== Sus scrofa PWP1 homolog, endonuclein (PWP1) ==

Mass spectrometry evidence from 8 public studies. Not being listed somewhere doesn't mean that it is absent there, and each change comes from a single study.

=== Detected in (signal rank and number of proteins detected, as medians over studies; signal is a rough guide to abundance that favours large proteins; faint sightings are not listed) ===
peripheral blood mononuclear cells; no. 1500 of 2800 (1 study)
pancreatic ductal organoids; no. 3200 of 8300 (1 study)
pancreas; no. 3200 of 6500 (2 studies, 1700 to 4700)
liver; no. 3000 of 5600 (1 study)
endometrium; no. 3500 of 5100 (1 study)
anterior pituitary cells; no. 3900 of 6400 (1 study)

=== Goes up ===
6 months vs 0 months old, small-body Lijiang pigs [longissimus dorsi muscle of small-body Lijiang pigs]: 1.6× (n=3)